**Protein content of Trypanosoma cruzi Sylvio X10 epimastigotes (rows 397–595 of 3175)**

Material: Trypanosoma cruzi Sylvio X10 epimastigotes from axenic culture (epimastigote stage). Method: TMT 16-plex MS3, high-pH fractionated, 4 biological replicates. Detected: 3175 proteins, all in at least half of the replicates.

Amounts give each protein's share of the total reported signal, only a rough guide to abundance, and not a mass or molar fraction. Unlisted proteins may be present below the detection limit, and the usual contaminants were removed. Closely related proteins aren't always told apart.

C4B63_21g255 (Nucleolar protein 56) [A0A2V2VJ67]  0.062%
TCDM_00519 (RNA-binding protein) [V5BWY8]  0.062%
TCDM_03319 (LsmAD domain-containing protein) [V5DKQ2]  0.062%
C4B63_30g145 (Electron transfer flavoprotein subunit alpha) [A0A2V2VH80]  0.062%
TCDM_01537 (Kinesin motor domain-containing protein) [V5BPQ1]  0.062%
C4B63_32g268 (Putative lysophospholipase) [A0A2V2V9U5]  0.061%
A0A8F8FLC1 (Dihydroxyacetone kinase)  0.061%
C4B63_76g56 (tRNA-binding domain-containing protein) [A0A2V2UWA7]  0.061%
TCDM_02480 (Dynein heavy chain) [V5DMU2]  0.061%
TCDM_05590 (Hypoxanthine-guanine phosphoribosyltransferase) [V5DEL0]  0.061%
TCDM_08181 (HECT-type E3 ubiquitin transferase) [V5BCQ8]  0.061%
ECC02_008166 (3-beta hydroxysteroid dehydrogenase/isomerase domain-containing protein) [A0A7J6XWR6]  0.061%
TCDM_03948 (Pyruvate dehydrogenase E1 component subunit beta) [V5DIT8]  0.061%
Tc00.1047053508409.210 (Hsc70-interacting protein, putative) [Q4DWS5]  0.061%
C4B63_47g42 (Putative intraflagellar transport protein 81) [A0A2V2V3C9]  0.06%
TCDM_01223 (Eukaryotic translation initiation factor 3 subunit L) [V5BV76]  0.06%
Tc00.1047053510265.20 (26S protease regulatory subunit, putative) [Q4DHH6]  0.06%
C3747_172g58 (SKP1-like protein) [A0A2V2W4R0]  0.059%
C4B63_25g312 (Proteasome subunit alpha type) [A0A2V2VJR6]  0.059%
C4B63_25g228 (Phosphoribulokinase/uridine kinase domain-containing protein) [A0A2V2VEK6]  0.059%
TCDM_02435 (Coatomer subunit alpha) [V5DMR8]  0.059%
Tc00.1047053506583.60 (Elongation factor G, mitochondrial) [Q4CWR1]  0.059%
Tc00.1047053511911.110 (ATP-dependent RNA helicase) [Q4DQV2]  0.058%
C3747_193g74 (Putative ABC transporter) [A0A2V2W090]  0.058%
C4B63_304g13 (Putative nucleosome assembly protein) [A0A2V2UHA0]  0.058%
C3747_271g40 (NTF2 domain-containing protein) [A0A2V2VFX3]  0.058%
TCDM_07088 (Replication protein A subunit) [V5DBB0]  0.058%
C3747_45g257 (Eukaryotic translation initiation factor 3 subunit F) [A0A2V2WWP8]  0.058%
TCDM_00228 (galactokinase) [V5BD26]  0.058%
C4B63_48g132 (Putative universal minicircle sequence binding protein) [A0A2V2V323]  0.058%
TCDM_06461 (Protein phosphatase 2C) [V5DCR6]  0.058%
C4B63_112g23 (Putative pantothenate kinase subunit) [A0A2V2UR59]  0.057%
C4B63_3g1116 (Mitochondrial carrier protein) [A0A2V2W2R0]  0.057%
C3747_19g168 (Putative 60S ribosomal protein L18) [A0A2V2XBF5]  0.057%
C3747_89g134 (Putative mitochondrial oligo U binding protein TBRGG1) [A0A2V2WIW4]  0.057%
TCDM_03040 (U-box domain protein) [V5DLG6]  0.057%
C4B63_72g79 (Putative inositol 5-phosphatase 1) [A0A2V2UZ21]  0.057%
Tc00.1047053504181.20 (40S ribosomal protein S23, putative) [Q4DTQ1]  0.057%
C3747_176g64 (Putative ribonucleoprotein p18, mitochondrial) [A0A2V2UUS7]  0.057%
C4B63_295g27 (Putative 60S ribosomal protein L6) [A0A2V2UMY7]  0.056%
C4B63_95g34 (Putative mitochondrial processing peptidase alpha subunit) [A0A2V2UTC5]  0.056%
ECC02_000347 (Protein mkt1) [A0A7J6YKU2]  0.056%
TCDM_00644 (RRM domain-containing protein) [V5BRQ1]  0.056%
C4B63_58g142 (Putative dihydrolipoamide acetyltransferase) [A0A2V2UZU4]  0.056%
Tc00.1047053508041.60 (Eukaryotic peptide chain release factor GTP-binding subunit) [Q4CXW9]  0.056%
TCDM_02057 (Tetratricopeptide repeat domain 39B) [V5BMN7]  0.056%
C4B63_83g72 (Putative replication Factor A 28 kDa subunit) [A0A2V2UUY3]  0.055%
TCDM_01100 (N-acetyltransferase subunit Nat1) [V5DRE7]  0.055%
TCDM_06097 (Mitogen activated protein kinase) [V5BLT9]  0.055%
C4B63_43g154 (Microtubule-binding protein MIP-T3) [A0A2V2V4F5]  0.055%
Tc00.1047053508277.140 (phosphomevalonate kinase) [Q4E0Y2]  0.055%
C3747_120g56 (Uncharacterized protein) [A0A2V2WE84]  0.055%
C4B63_95g32 (C3H1-type domain-containing protein) [A0A2V2UT59]  0.055%
TCDM_08466 (cytochrome-b5 reductase) [V5B7R2]  0.054%
C4B63_90g46 (Putative cysteine synthase) [A0A2V2UTY6]  0.054%
C4B63_4g64 (ADP/ATP translocase) [A0A2V2VZD5]  0.054%
C4B63_70g572c (Putative cytochrome b5) [A0A2V2UZE3]  0.054%
C3747_32g278 (Putative cytochrome b-domain protein) [A0A2V2X2M2]  0.053%
Tc00.1047053506263.10 (D-isomer specific 2-hydroxyacid dehydrogenase-protein, putative) [Q4CU52]  0.053%
C4B63_20g302 (Putative Flagellar attachment zone protein 1) [A0A2V2VHR4]  0.053%
C4B63_54g62 (Putative proteasome activator protein pa26) [A0A2V2V3G8]  0.053%
TCDM_14291 (Adenosine 5'-monophosphoramidase) [V5BMC8]  0.053%
C3747_385g6 (Uncharacterized protein) [A0A2V2V0E2]  0.053%
TCDM_08350 (Acetyl-coenzyme A synthetase) [V5ASG2]  0.053%
C4B63_1g76 (MSP domain-containing protein) [A0A2V2VYH8]  0.053%
TCDM_05967 (Histidine ammonia-lyase) [V5BD20]  0.053%
Tc00.1047053509455.80 (GTP-binding nuclear protein) [Q4DIB9]  0.053%
Tc00.1047053510655.30 (RNA helicase) [Q4DFY7]  0.053%
C3747_18g224 (Activator of Hsp90 ATPase AHSA1-like N-terminal domain-containing protein) [A0A2V2X9K1]  0.053%
TCDM_01574 (Nucleoporin) [V5BYJ7]  0.052%
C3747_13g841c (Putative 40S ribosomal protein S15A) [A0A2V2VSP9]  0.052%
C3747_144g95 (BAR domain-containing protein) [A0A2V2W7X4]  0.052%
C4B63_24g1258c (Uncharacterized protein) [A0A2V2VFM1]  0.052%
TCDM_04953 (Uncharacterized protein) [V5AZY0]  0.052%
C4B63_51g104 (Actyltransferase-like protein) [A0A2V2V4E4]  0.052%
TCDM_14317 (valine--tRNA ligase) [V5B7D4]  0.052%
Tc00.1047053506573.30 (Tyrosyl or methionyl-tRNA synthetase, putative) [Q4D3K0]  0.052%
C4B63_24g215 (Putative methyltransferase domain containing protein) [A0A2V2VI73]  0.052%
C3747_22g1374c (Putative centrin-4) [A0A2V2X7F8]  0.052%
TCDM_05464 (Trypanothione synthetase) [V5AYP7]  0.051%
C4B63_11g305c (Uncharacterized protein) [A0A2V2VQU0]  0.051%
TCDM_04728 (Thioredoxin) [V5BFX1]  0.051%
C3747_63g69 (Putative NAD dependent epimerase/dehydratase family) [A0A2V2WR53]  0.051%
C4B63_35g78 (Flagellar calcium-binding 24 kDa protein) [A0A2V2V8Y7]  0.051%
MOQ_004784 (Protein kinase, putative) [K2N978]  0.051%
TCDM_03362 (Importin 1) [V5BTG7]  0.05%
C4B63_58g50 (DNA topoisomerase) [A0A2V2UYW9]  0.05%
Tc00.1047053511583.40 (Tricarboxylate carrier, putative) [Q4CVF7]  0.05%
TCDM_08270 (inositol-3-phosphate synthase) [V5B836]  0.05%
C3747_47g242 (Putative oxidoreductase) [A0A2V2WYD5]  0.05%
C4B63_37g368 (Proline dehydrogenase) [A0A2V2V8B0]  0.05%
C4B63_255g16 (DNA-directed RNA polymerase subunit) [A0A2V2UIU6]  0.05%
TCDM_14344 (Translationally controlled tumor protein (TCTP)) [V5DBM6]  0.05%
C3747_120g133 (Uncharacterized protein) [A0A2V2WCS4]  0.05%
P26795 (Large ribosomal subunit protein P2-B)  0.05%
C3747_12g340 (Eukaryotic translation initiation factor 3 subunit k) [A0A2V2VVN4]  0.05%
Tc00.1047053510355.269 (Cytochrome b5, putative) [Q4DXF7]  0.05%
Tc00.1047053504199.20 (P25-alpha) [Q4CVJ1]  0.05%
TCDM_06378 (Leucine-rich repeat protein) [V5BC30]  0.049%
TCDM_07459 (Cilia- and flagella-associated protein 52) [V5BIZ5]  0.049%
C4B63_46g53 (Uncharacterized protein) [A0A2V2V9K1]  0.049%
C4B63_40g97 (Eukaryotic translation initiation factor 4 gamma 4) [A0A2V2V8X3]  0.049%
C3747_276g17 (Putative proteasome alpha 7 subunit) [A0A2V2VDX7]  0.049%
TCDM_00874 (fumarate hydratase) [V5DSN1]  0.049%
TCDM_05969 (Beta-adaptin) [V5DDV1]  0.049%
Tc00.1047053511209.10 (Vacuolar proton pump subunit B) [Q4CXR7]  0.049%
C4B63_40g91 (2-methoxy-6-polyprenyl-1,4-benzoquinol methylase, mitochondrial) [A0A2V2V921]  0.049%
C3747_501g7 (Putative cystathionine beta-synthase) [A0A2V2UVD0]  0.049%
C4B63_30g190 (Putative 60S ribosomal protein L23a) [A0A2V2VER9]  0.049%
C4B63_14g188 (Uncharacterized protein) [A0A2V2VRF3]  0.049%
C4B63_52g161 (tyrosine--tRNA ligase) [A0A2V2V787]  0.048%
Tcc1l8.3 (Putative proteasome regulatory ATPase subunit 3) [Q8T2Y8]  0.048%
TCDM_04464 (RNA guanylyltransferase) [V5DHN7]  0.048%
ECC02_005312 (60S ribosomal protein L10) [A0A7J6Y4T4]  0.048%
Tc00.1047053503697.70 (Uncharacterized protein) [Q4DKF8]  0.048%
C4B63_6g588 (Peptidyl-prolyl cis-trans isomerase) [A0A2V2VZ50]  0.048%
TCDM_00861 (Ubiquitin carboxyl-terminal hydrolase) [V5DSM1]  0.048%
TCDM_04639 (Major vault protein) [V5B0K2]  0.048%
C4B63_350g3 (Putative glutamamyl carboxypeptidase) [A0A2V2ULR6]  0.047%
TCDM_02319 (Uncharacterized protein) [V5DMZ5]  0.047%
TCDM_02932 (NADH dehydrogenase) [V5DLP7]  0.047%
TCDM_00499 (Fibrillarin) [V5BS95]  0.047%
C4B63_35g179 (Protein tyrosine phosphatase PRL-1) [A0A2V2VEP4]  0.047%
TCDM_09340 (Kinetoplast polyadenylation/uridylation factor 1) [V5B5M6]  0.047%
C4B63_28g39 (Ankyrin/TPR repeat protein) [A0A2V2VCM5]  0.047%
C4B63_16g319 (Uncharacterized protein) [A0A2V2VPS7]  0.047%
TCDM_02089 (Uncharacterized protein) [V5BSD6]  0.047%
C4B63_4g177 (AAA+ ATPase domain-containing protein) [A0A2V2VYV6]  0.047%
C3747_200g7 (Putative N-acetyltransferase complex ARD1 subunit) [A0A2V2VZ97]  0.047%
TCDM_08767 (Mitochondrial import receptor subunit) [V5D7G9]  0.047%
TCDM_00642 (methylcrotonoyl-CoA carboxylase) [V5BWB7]  0.047%
C4B63_40g25 (Putative Biotin--acetyl-CoA-carboxylase ligase) [A0A2V2V6I0]  0.047%
C4B63_6g220 (Putative glycosomal membrane protein) [A0A2V2VY33]  0.046%
TCDM_14270 (peptide-methionine (S)-S-oxide reductase) [V5BTN0]  0.046%
TCDM_02094 (UV excision repair protein RAD23) [V5B773]  0.046%
C4B63_133g46 (Malate dehydrogenase) [A0A2V2USG0]  0.046%
C4B63_8g510 (Acyl-ACP thioesterase-like C-terminal domain-containing protein) [A0A2V2VTF5]  0.046%
C4B63_175g20 (Putative dynein heavy chain) [A0A2V2UPY6]  0.046%
C4B63_39g359 (Uncharacterized protein) [A0A2V2V7C8]  0.046%
TCDM_06700 (Retrotransposon hot spot (RHS) protein) [V5BBB7]  0.046%
C4B63_23g230 (Putative intraflagellar transport protein C3) [A0A2V2VLE6]  0.046%
TCDM_02568 (NADH-cytochrome b5 reductase) [V5BVT5]  0.046%
C4B63_112g84c (Histone H2B) [A0A2V2VBT4]  0.046%
C4B63_75g59 (40S ribosomal protein S6) [A0A2V2UWF7]  0.046%
C4B63_157g28 (peptidylprolyl isomerase) [A0A2V2UN91]  0.046%
C4B63_128g49 (RNA helicase) [A0A2V2UQA8]  0.046%
C4B63_55g56 (Uncharacterized protein) [A0A2V2V320]  0.046%
TCDM_06825 (Uncharacterized protein) [V5BFQ6]  0.045%
TCDM_11062 (Chaperone DNAJ protein) [V5B5S8]  0.045%
C4B63_11g488 (Putative rac serine-threonine kinase) [A0A2V2VQF7]  0.045%
C4B63_21g38 (Cilia- and flagella-associated protein 45) [A0A2V2VIX7]  0.045%
MOQ_006966 (Proteasome regulatory ATPase subunit 2, putative) [K2N3N6]  0.045%
C3747_23g851c (ACB domain-containing protein) [A0A2V2X675]  0.045%
Tc00.1047053506327.30 (SCD domain-containing protein) [Q4DBG8]  0.044%
Tc00.1047053510359.270 (Mitochondrial RNA-binding protein 2, putative) [Q4E544]  0.044%
C4B63_13g189 (Putative ubiquitin-like protein) [A0A2V2VNV7]  0.044%
C4B63_57g113 (Glutathione gamma-glutamylcysteinyltransferase) [A0A2V2V015]  0.044%
C4B63_42g187 (Uncharacterized protein) [A0A2V2V5K9]  0.044%
TCDM_04357 (Translation initiation factor) [V5BGW0]  0.044%
Tc00.1047053509509.20 (C-1-tetrahydrofolate synthase, cytoplasmic, putative) [Q4CWE6]  0.044%
TCDM_05225 (Aminopeptidase) [V5BNS5]  0.044%
TCDM_02498 (H(+)-transporting two-sector ATPase) [V5BW59]  0.044%
MOQ_001105 (60S ribosomal protein L7, putative) [K2NLQ2]  0.044%
C3747_1g170 (4E-interacting protein) [A0A2V2XMK2]  0.044%
TCDM_07745 (Regulatory subunit of protein kinase a-like protein) [V5BIC8]  0.044%
C3747_1g395 (CAAX prenyl protease) [A0A2V2XN30]  0.044%
C3747_155g32 (RNA-binding protein NOB1) [A0A2V2W715]  0.044%
MOQ_005330 (Proteasome subunit alpha type) [K2MUS2]  0.044%
C4B63_137g10 (Coatomer subunit gamma) [A0A2V2VXJ1]  0.044%
C4B63_4g422 (Kinesin-like protein) [A0A2V2VYJ2]  0.044%
C4B63_63g91 (Rab-GAP TBC domain-containing protein) [A0A2V2UYH4]  0.044%
h2a (Histone H2A) [O02617]  0.044%
C4B63_16g134 (Succinate dehydrogenase iron-sulfur subunit) [A0A2V2VNM4]  0.044%
TCDM_14336 (Ras-related protein rab-2a) [V5BBM5]  0.044%
C4B63_17g96 (Dynein intermediate chain 1, axonemal) [A0A2V2VKM2]  0.043%
C4B63_22g163 (Putative calpain cysteine peptidase) [A0A2V2VJA0]  0.043%
C4B63_2g289 (Heat shock protein 70 (Hsp70)) [A0A2V2UU00]  0.043%
C4B63_43g160 (Letm1 RBD domain-containing protein) [A0A2V2V793]  0.043%
Tc00.1047053510055.60 (Methyltransferase) [Q4DMN3]  0.043%
C3747_62g760c (Putative 60S ribosomal protein L30) [A0A2V2V6P5]  0.043%
C4B63_93g64 (Putative amidohydrolase) [A0A2V2UYT5]  0.043%
TCDM_01279 (Dynein heavy chain) [V5BZ77]  0.043%
TCDM_06584 (Developmentally regulated GTP-binding protein) [V5BKY5]  0.043%
TCDM_11532 (C3H1-type domain-containing protein) [V5B059]  0.043%
C4B63_30g133 (Saccharopine dehydrogenase NADP binding domain-containing protein) [A0A2V2VBC1]  0.043%
TCDM_02185 (Kinesin-like protein) [V5B6Q5]  0.043%
C3747_54g231 (Peripherally associated ATOM36) [A0A2V2WTZ0]  0.043%
C3747_50g18 (cysteine--tRNA ligase) [A0A2V2X196]  0.042%
C4B63_111g39 (non-specific serine/threonine protein kinase) [A0A2V2URP5]  0.042%
C3747_83g43 (Putative proteasome regulatory ATPase subunit 5) [A0A2V2WL46]  0.042%
Tc00.1047053506513.110 (Peptidase T, putative) [Q4DPI6]  0.042%
C4B63_127g56 (Putative inositol polyphosphate 1-phosphatase) [A0A2V2UPK9]  0.042%
C4B63_20g114 (Putative retrotransposon hot spot (RHS) protein) [A0A2V2VNS1]  0.042%
C4B63_17g25 (Profilin) [A0A2V2VKF0]  0.042%
Tc00.1047053506753.150 (Rhodanese domain-containing protein) [Q4DLX6]  0.042%
TCDM_02411 (UTP--glucose-1-phosphate uridylyltransferase) [V5B6M0]  0.042%
TCDM_05062 (mannose-6-phosphate isomerase) [V5DFU6]  0.042%
C4B63_31g100 (WW domain-containing protein) [A0A2V2VAF0]  0.042%
TCDM_05286 (Mitochondrial carrier protein) [V5BNM4]  0.041%